## Vibrio cholerae nqrF, Na(+)-translocating NADH-quinone reductase subunit F

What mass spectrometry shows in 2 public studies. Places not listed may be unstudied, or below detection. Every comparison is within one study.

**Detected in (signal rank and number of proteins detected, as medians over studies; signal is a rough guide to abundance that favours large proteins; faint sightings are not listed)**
• cultured cells | #96 of 2200 (1 study)

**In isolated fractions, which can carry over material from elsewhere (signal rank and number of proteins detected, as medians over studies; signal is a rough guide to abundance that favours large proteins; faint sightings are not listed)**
• cultured cells, membranes | #40 of 1700 (1 study)

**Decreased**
• Vibrio cholerae cells | luxO knockout vs wild type | 1.4-fold (n=4)